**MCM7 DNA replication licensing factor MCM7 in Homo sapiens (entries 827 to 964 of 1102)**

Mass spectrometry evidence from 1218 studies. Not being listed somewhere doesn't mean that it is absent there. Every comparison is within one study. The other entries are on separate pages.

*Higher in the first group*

- EBV infection (14 days) vs uninfected — primary B cells isolated from human peripheral blood and cultured — 5.4x (n=3)
- EBV infection (28 days) vs uninfected — primary B cells isolated from human peripheral blood and cultured — 4.8x (n=3)
- ARDS vs healthy control — sorted CD14++CD16- classical blood monocytes of adults — 7.2x (n=4)
- prototypic OROV BeAn infection vs mock — brain organoids derived from human induced pluripotent stem cells — 1.7x (n=3)
- triple-negative breast tumor vs matched adjacent non-tumor tissue — surgically resected breast tissue from patients with triple-negative breast cancer — 2.4x (n=9)
- 3D culture vs 2D culture — human C3A hepatocellular carcinoma cells — 3.1x (n=3)
- anti-CD3/CD28 activation with IL-2 (24 h) vs unstimulated — human CD8+ T cells isolated from peripheral blood — 25x (n=3)
- development group (neonates and infants) vs children and adults — brain microvessels isolated from post-mortem human cortex — 8.2x (n=10)
- 96 h after BCR stimulation vs before stimulation — primary chronic lymphocytic leukemia B cells from peripheral blood of patients, cultured ex vivo — 7.2x (n=6)
- colorectal cancer tumor vs adjacent normal tissue — colon tissue from colorectal cancer patients — 1.9x (n=45)
- neoplastic parenchyma vs histologically healthy acinar parenchyma — microdissected parenchymal regions of pancreas from pancreatic ductal adenocarcinoma patients — 3.5x (n=9)
- invasive carcinoma vs FOXJ1-negative epithelium — laser-microdissected epithelial cells from human fallopian tube lesions and high-grade serous carcinoma — 3x (n=6)
- Alzheimer's disease (Braak 4-6) vs non-demented controls (Braak 0-3) — frontal cortex tissue homogenates from human donors — 2.2x (n=30)
- cerebral amyloid angiopathy vs non-demented controls (Braak 0-3) — frontal cortex tissue homogenates from human donors — 2x (n=5)
- heat shock vs control — crude chromatin fraction of human HEK293 cells — 2.4x (n=3)
- heat shock followed by recovery vs control — crude chromatin fraction of human HEK293 cells — 2.2x (n=3)
- MG132 vs untreated, in wild type — mitochondria isolated from human HEK293 cells — 2.3x (n=3)
- MG132 vs DMSO in complete medium — human HEK293T cells — 1.8x (n=4)
- MLN4924 vs DMSO in complete medium — human HEK293T cells — 2.4x (n=4)
- MG132 vs DMSO in cysteine-free medium — human HEK293T cells — 2.9x (n=4)
- MLN4924 vs DMSO in cysteine-free medium — human HEK293T cells — 2.4x (n=4)
- cysteine-free vs cysteine-containing medium, LRRC58 siRNA — human HEK293T cells — 1.7x (n=3)
- HCMV infection (72 h) vs mock, in ZAP knockout cells — human HFF-1 foreskin fibroblasts — 1.7x (n=4)
- iPSC 201B7 vs parental dermal fibroblasts — human induced pluripotent stem cells 201B7 vs human dermal fibroblasts HDF1388 in culture — 6.9x (n=3)
- lesional vs non-lesional skin of psoriasis patients — laser-microdissected inner epidermis (excluding stratum corneum) of human skin biopsies — 1.5x (n=8)
- lesional psoriasis skin vs healthy control skin — laser-microdissected inner epidermis (excluding stratum corneum) of human skin biopsies — 1.7x (n=8)
- JC polyomavirus infection (day 14) vs mock infection — small extracellular vesicles from the supernatant of human iPSC-derived astrocytes — quantified only in JCPyV D14 (n=4)
- JC polyomavirus infection (day 21) vs mock infection — small extracellular vesicles from the supernatant of human iPSC-derived astrocytes — quantified only in JCPyV D21 (n=4)
- JC polyomavirus infection (day 28) vs mock infection — small extracellular vesicles from the supernatant of human iPSC-derived astrocytes — quantified only in JCPyV D28 (n=4)
- passage 0 vs day 17 of differentiation — human induced pluripotent stem cells differentiated into keratinocytes in culture — 1.6x (n=5)
- H1N1 (MOI 5, 48 h) vs mock infection — human iPSC-derived (KOLF2.1J) neurons differentiated for 21 days — 1.5x (n=3)
- chronic BRAF-inhibitor resistant vs parental, both DMSO-treated — human K029A melanoma cells — 2.1x (n=3)
- PUM2 siRNA vs non-targeting siRNA — human KGN granulosa tumor cells — 1.9x (n=3)
- day 34 vs day 22 of differentiation — kidney organoids differentiated from human induced pluripotent stem cells — 1.7x (n=3)
- hepatocellular carcinoma tumor vs adjacent non-tumor tissue — liver tissue from patients with hepatocellular carcinoma — 9.7x (n=124)
- hepatocellular carcinoma tumor vs matched adjacent non-tumor tissue — liver tissue of hepatocellular carcinoma patients — 13x (n=8)
- lymphocyte-rich hepatocellular carcinoma vs adjacent normal tissue — formalin-fixed paraffin-embedded liver tissue from patients with hepatocellular carcinoma — 1.6x (n=13)
- autoimmune hepatitis vs metabolic dysfunction-associated steatotic liver disease — liver tissue of adults — 1.5x (n=15)
- lung tumor vs normal tumor-adjacent tissue — lung tissue of non-small cell lung cancer patients — 3.1x (n=25)
- squamous cell carcinoma vs adenocarcinoma — early-stage non-small cell lung cancer tumours — 1.7x (n=32)
- large cell carcinoma vs adenocarcinoma — early-stage non-small cell lung cancer tumours — 1.7x (n=22)
- large cell neuroendocrine carcinoma vs adenocarcinoma — early-stage non-small cell lung cancer tumours — 2.6x (n=10)
- squamous cell carcinoma vs adenocarcinoma — primary non-small cell lung tumours from patients — 2.7x (n=24)
- classical Hodgkin lymphoma cells vs small lymphocytic lymphoma cells — laser-microdissected cells from FFPE lymph node tissue of a patient with composite lymphoma — 2.3x (n=4, technical repeats)
- actinomycin D (18 h) vs untreated — human MDA-MB-231 breast cancer cells — 1.9x (n=5)
- M1 polarization (LPS + IFN-gamma) vs M2 polarization (IL-4 + IL-13) — in vitro polarized macrophages derived from blood monocytes of healthy donors — quantified only in M1 macrophages (n=3)
- PRLX-93936 (500 nM, 10 h) vs DMSO — human PANC-1 pancreatic cancer cells — 1.5x (n=3)
- acinar cell carcinoma vs normal — formalin-fixed paraffin-embedded pancreas tissue from people — 5.2x (n=9)
- pancreatoblastoma vs normal — formalin-fixed paraffin-embedded pancreas tissue from people — 15x (n=9)
- fragile X syndrome vs control — neurons differentiated from human pluripotent stem cells — 2.1x (n=4)
- signet ring carcinoma cells vs non-cancerous epithelial cells — laser-microdissected cells from formalin-fixed prostate tissue of a patient with signet ring cell carcinoma — 21x (n=3)
- STAU1 knockdown vs control — human RD embryonal rhabdomyosarcoma cells — 1.6x (n=3)
- 12 h after enzymatic dissociation vs undissociated monolayer — human induced pluripotent stem cell-derived retinal pigment epithelium monolayers — 1.3x (n=3)
- 48 h after enzymatic dissociation vs undissociated monolayer — human induced pluripotent stem cell-derived retinal pigment epithelium monolayers — 3.5x (n=3)
- palbociclib alone (enlarged) vs palbociclib plus Torin1 for 6 days — human RPE1 cells arrested in G1 with palbociclib — 2x (n=3)
- enlarged cells vs contact-inhibited cells, both in palbociclib for 6 days — human RPE1 cells arrested in G1 with palbociclib — 2x (n=3)
- MVA infection (12 h) vs mock-infected (12 h) — PMA-differentiated human THP-1 macrophages — 1.7x (n=2)
- MVA infection with cytosine arabinoside (12 h) vs mock-infected (12 h) — PMA-differentiated human THP-1 macrophages — 1.7x (n=2)
- fucoidan (50 µg/ml) vs no fucoidan, both M1-like polarized — PMA-differentiated human THP-1 macrophages — 1.6x (n=3)
- type B3 thymoma vs type A thymoma — human thymus tissue — 4.4x (n=5)

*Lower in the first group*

- 6 Gy irradiation (48 h) vs untreated, in PBRM1 knockout cells — human 1BR3-hTERT immortalized fibroblasts — 3.5x (n=2)
- vemurafenib (24 h) vs untreated — human A375 melanoma cells — 1.6x (n=3)
- actinomycin D + nutlin-3a vs untreated — human A549 lung carcinoma cells (lysate) — 3.1x (n=3)
- bleomycin (60 ug/mL, 72 h) vs DMSO control — human A549 lung adenocarcinoma cells — 7.7x (n=5)
- dexamethasone (1 µM, 48 h) vs untreated — human A549 lung adenocarcinoma cells — 1.6x (n=4)
- cisplatin vs dimethylformamide vehicle — human A549 lung carcinoma cells — 2.7x (n=5)
- 4 Gy ionizing radiation vs unirradiated, both control siRNA — human A549 lung carcinoma cells — 1.9x (n=3)
- 4 Gy ionizing radiation vs unirradiated, both PRDX6 knockdown — human A549 lung carcinoma cells — 1.8x (n=3)
- doxycycline-induced EWSR1-FLI1 knockdown vs untreated — human A673 Ewing sarcoma cells with doxycycline-inducible EWSR1-FLI1 shRNA — 1.6x (n=3)
- LPS (24 h) vs untreated — differentiated polarized monolayers of human ARPE-19 cells — 1.4x (n=3)
- osteogenic induction for 14 days vs growth medium (day 0), mock control cells — human ASC/TERT1 adipose-derived mesenchymal stem cells carrying an empty vector — 1.8x (n=3)
- osteogenic induction for 14 days vs growth medium (day 0), control shRNA cells — human ASC/TERT1 adipose-derived mesenchymal stem cells carrying a control shRNA vector — 1.5x (n=3)
- 24 h after induction vs uninduced, both DMSO vehicle — chromatin fraction of human BLaER1 cells — 1.8x (n=3)
- SARS-CoV-2 infection vs mock, both vehicle-treated — primary normal human bronchial epithelial cells (NHBE) grown in culture — 1.6x (n=6)
- TNFa-mix vs untreated — human Caco-2 cells — 1.9x (n=6)
- day 25 vs day 0 of differentiation — human cerebral organoids derived from stem cells — 1.5x (n=4)
- day 43 vs day 0 of differentiation — human cerebral organoids derived from stem cells — 1.7x (n=4)
- day 70 vs day 0 of differentiation — human cerebral organoids derived from stem cells — 2.3x (n=4)
- day 120 vs day 0 of differentiation — human cerebral organoids derived from stem cells — 2.5x (n=4)
- doxycycline-induced EWSR1-ERG knockdown vs untreated — human CHLA-25 Ewing sarcoma cells with doxycycline-inducible EWSR1-ERG shRNA — 1.6x (n=3)
- 1% O2 for 24 h then 24 h normoxia vs healthy normoxia — choroid plexus organoids grown from a human stem cell line — 2.6x (n=9)
- differentiated cells vs stem cells — differentiated epithelial cells of human colon organoids grown in vitro vs stem cells of human colon organoids grown in vitro — 1.7x (n=3)
- neurons vs neural progenitor cells — cortical neurons differentiated from human induced pluripotent stem cells vs neural progenitor cells differentiated from human induced pluripotent stem cells — 5.4x (n=6)
- cortical organoids (IDMA medium) vs undifferentiated iPSCs — 10-week cortical organoids differentiated from human induced pluripotent stem cells vs human induced pluripotent stem cells (UCLiOO017-A-1 line) — 14x (n=3)
- cortical organoids (BrainPhys medium) vs undifferentiated iPSCs — 10-week cortical organoids differentiated from human induced pluripotent stem cells vs human induced pluripotent stem cells (UCLiOO017-A-1 line) — 13x (n=3)
- everolimus vs DMSO — CT5-3hTERT cancer-associated fibroblast spheroids — 3.1x (n=3)
- luminespib vs DMSO — CT5-3hTERT cancer-associated fibroblast spheroids — 3.5x (n=3)
- omipalisib vs DMSO — CT5-3hTERT cancer-associated fibroblast spheroids — 2.8x (n=3)
- conversion into adipocyte-like cells vs non-converted fibroblasts — normal human dermal fibroblasts cultured in vitro — 3.5x (n=6)
- 14 days of differentiation (PBS) vs undifferentiated — human neural stem cells differentiated in culture for 14 days vs human neural stem cells in culture — 2.6x (n=3)
- 30 days of differentiation vs undifferentiated stem cells — human neocortex-derived neuroepithelial stem cell cultures — 5.2x (n=3)
- 60 days of differentiation vs undifferentiated stem cells — human neocortex-derived neuroepithelial stem cell cultures — 8.8x (n=3)
- 90 days of differentiation vs undifferentiated stem cells — human neocortex-derived neuroepithelial stem cell cultures — 7.3x (n=3)
- 120 days of differentiation vs undifferentiated stem cells — human neocortex-derived neuroepithelial stem cell cultures — 6.5x (n=2)
- rosiglitazone vs solvent control — adipocytes differentiated in culture from stromal vascular fraction cells of human subcutaneous adipose tissue — 1.7x (n=7)
- orthochromatic stage vs polychromatophilic stage — FACS-sorted erythroid cells from in vitro differentiation of human CD34+ hematopoietic stem and progenitor cells — 1.5x (n=4)
- doxycycline-induced EWSR1-FLI1 knockdown vs untreated — human EW-22 Ewing sarcoma cells with doxycycline-inducible EWSR1-FLI1 shRNA — 2.6x (n=3)
- doxycycline-induced EWSR1-ERG knockdown vs untreated — human EW-3 Ewing sarcoma cells with doxycycline-inducible EWSR1-ERG shRNA — 1.8x (n=3)
- 10 uM niclosamide vs DMSO — human foreskin fibroblasts (HFF) — 2x (n=3, technical repeats)
- hydrocortisone (2.75 µM, 48 h) vs vehicle — human H1944 lung adenocarcinoma cells grown after hormone deprivation — 1.6x (n=3)
- gefitinib-resistant HCC827/GR vs parental HCC827 — human HCC827 lung adenocarcinoma cells — 3.2x (n=3)
- COX6B1 knockout vs wild type — human HEK293 cells — 1.6x (n=3)
- day 12 of hepatogenic differentiation vs day 0 undifferentiated — human induced pluripotent stem cells undergoing hepatogenic differentiation — 8.9x (n=4)
- day 20 of HC3X differentiation vs day 0 undifferentiated — human induced pluripotent stem cells undergoing hepatogenic differentiation — 6.7x (n=4)
- HNF4A SUMO consensus motif mutant (K365R, D367A) vs wild type, at day 9 — hepatic progenitor cells (day 9 of differentiation) derived from human embryonic stem cells — 2.3x (n=4)
- simvastatin (25 µM, 48 h) vs vehicle control — human HepG2 cells — 3.3x (n=3, technical repeats)
- testosterone, follistatin and myokine cocktail combined vs untreated — human embryonic stem cell-derived skeletal muscle myotubes (GENEA016 line) differentiated in culture — 2.1x (n=3)
- follistatin vs untreated — human embryonic stem cell-derived skeletal muscle myotubes (GENEA016 line) differentiated in culture — 2x (n=3)
- miR-940 overexpression vs control pre-miR transfection — human HT-1080 fibrosarcoma cells — 1.8x (n=4)
- PHD2 and GSTP1 double knockout vs control — human HT29 colorectal cancer cells — 2.7x (n=3)
- ionizing radiation-induced senescence vs proliferating cells — human hTERT RPE-1 retinal pigment epithelial cells — 7.5x (n=4)
- day 7 vs day 0 of differentiation — human imBMEP-A immortalized bone marrow erythroid progenitor cells — 1.9x (n=8)
- replicative senescent vs proliferative — NP-40-insoluble fraction of human IMR90 lung fibroblasts — 2.6x (n=4)
- replicative senescent vs proliferative, both ATP-supplemented — NP-40-insoluble fraction of human IMR90 lung fibroblasts — 2.7x (n=4)
- replicative senescent vs proliferative — NP-40-soluble fraction of human IMR90 lung fibroblasts — 2.7x (n=4)
- replicative senescent vs proliferative, both ATP-supplemented — NP-40-soluble fraction of human IMR90 lung fibroblasts — 2.7x (n=4)
- replicative senescent vs proliferative — total lysate of human IMR90 lung fibroblasts — 2.5x (n=4)
- Inflachromene (5 days) vs untreated — proliferative early-passage human IMR90 lung fibroblasts — 18x (n=3)
- serum starvation (0.01% FBS, 1 day) vs complete medium — proliferative early-passage human IMR90 lung fibroblasts — 4.4x (n=3)
- replicative senescence vs proliferative cells — human IMR90 lung fibroblasts — 1.9x (n=4)
- replicative senescence vs proliferative — human IMR90 lung fibroblasts — 1.6x (n=4)
- replicative senescence vs proliferative, both treated with 8 uM Bortezomib for 4 h — human IMR90 lung fibroblasts — 1.6x (n=4)
- induced hepatocytes vs iPSCs, both control — induced hepatocytes differentiated from human iPSCs in culture vs human induced pluripotent stem cells — 13x (n=5)
- Ngn2-induced neurons (18 days) vs hiPSCs — human hiPSC-derived Ngn2-induced neurons vs human hiPSCs — 5.1x (n=2)
- day 2 vs day 0 of neuronal differentiation — H9 human embryonic stem cells differentiating into induced neurons by NGN2 induction — 1.4x (n=2)
- day 4 vs day 0 of neuronal differentiation — H9 human embryonic stem cells differentiating into induced neurons by NGN2 induction — 1.7x (n=2)
- day 6 vs day 0 of neuronal differentiation — H9 human embryonic stem cells differentiating into induced neurons by NGN2 induction — 1.9x (n=2)
- day 8 vs day 0 of neuronal differentiation — H9 human embryonic stem cells differentiating into induced neurons by NGN2 induction — 1.9x (n=2); this study has 2 more such comparisons
- 9 days of differentiation vs undifferentiated iPSCs — human iPSC-derived NGN2-induced glial-free excitatory neurons (igNeurons) differentiated from iPSCs — 13x (n=3)
- day 21 vs day 15 of differentiation — human iPSC-derived NGN2-induced glial-free excitatory neurons (igNeurons) differentiated from iPSCs — 3.7x (n=3)
- day 7 of neuronal induction vs undifferentiated iPSCs — human iPSC-derived cells carrying doxycycline-inducible NGN2, cultured feeder-free — 9.2x (n=3)
- day 14 of neuronal induction vs undifferentiated iPSCs — human iPSC-derived cells carrying doxycycline-inducible NGN2, cultured feeder-free — 3.7x (n=3)
- day 60 vs day 5 of maturation, wild type — human iPSC-derived cardiomyocytes — 3.4x (n=3)
- day 60 vs day 5 of maturation, cTnC D65A mutant — human iPSC-derived cardiomyocytes — 4.7x (n=3)
- iPSC-derived endothelial cells (day 21) vs undifferentiated iPSCs — human iPSC-derived endothelial cells vs human induced pluripotent stem cells — 40x (n=3)
- day 17 of differentiation vs day 0 — human induced pluripotent stem cells differentiated into keratinocytes in culture — 4.9x (n=5)
- day 7 of neuronal differentiation vs undifferentiated iPSCs — human KOLF2.1J iPSCs differentiated into neurons in culture — 6.8x (n=5)
- day 10 of neuronal differentiation vs undifferentiated iPSCs — human KOLF2.1J iPSCs differentiated into neurons in culture — 15x (n=5)